Alternative oxidase versus control RFP in copper-chelated human SEM leukemia cells

Human SEM leukemia cells engineered to overexpress either alternative oxidase (AOX) or a control RFP were both treated for 14 days with 50 uM bathocuproinedisulfonic acid (BCS), a copper chelator. Copper deprivation impairs cytochrome c oxidase. AOX bypasses complexes III and IV by oxidizing ubiquinol directly, so differences between the two lines under BCS show which effects of copper loss depend on respiratory electron flow.

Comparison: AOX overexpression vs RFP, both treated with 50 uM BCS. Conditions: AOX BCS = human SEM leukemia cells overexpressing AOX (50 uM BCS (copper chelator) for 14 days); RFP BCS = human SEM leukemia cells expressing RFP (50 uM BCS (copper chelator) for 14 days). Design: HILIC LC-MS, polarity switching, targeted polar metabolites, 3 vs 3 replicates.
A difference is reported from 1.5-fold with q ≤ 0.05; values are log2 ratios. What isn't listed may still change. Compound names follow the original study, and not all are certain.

Of 96 compounds compared, 10 were higher and 14 lower in “AOX BCS” than in “RFP BCS”.

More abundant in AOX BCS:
Name	Log2 fold change	Consistent replicates
Phosphoenolpyruvic acid	+1.7	3/3
3-Phosphoglyceric acid	+1.6	3/3
Citric acid	+1.5	3/3
UTP	+1.2	3/3
cis-Aconitic acid	+1.1	3/3
CTP	+1.1	3/3
UDP-GlcNAc	+0.9	3/3
2-Oxoglutaric acid	+0.9	3/3
CAR 3:0	+0.8	3/3
Aspartic acid	+0.8	3/3

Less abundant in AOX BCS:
Name	Log2 fold change	Consistent replicates
Ureidosuccinic acid	-6.1	3/3
Dihydroorotic acid	-6.1	3/3
Phosphoethanolamine	-2.6	3/3
GMP	-2.4	3/3
AMP	-1.9	3/3
UMP	-1.8	3/3
Glycerol 3-phosphate	-1.6	3/3
Succinic acid	-1.5	3/3
CMP	-1.2	3/3
GDP	-1.2	3/3
NADH	-1.0	3/3
ADP	-0.9	3/3
Phosphocreatine	-0.7	3/3
IMP	-0.6	3/3

The differences largely mirror the effect of BCS itself. Ureidosuccinic acid and dihydroorotic acid are about 68- and 67-fold lower with AOX, while citrate, cis-aconitate, 2-oxoglutarate, aspartate, UTP and CTP are higher, consistent with restored DHODH activity and aspartate supply. Without BCS, AOX and RFP cells hardly differ in these metabolites.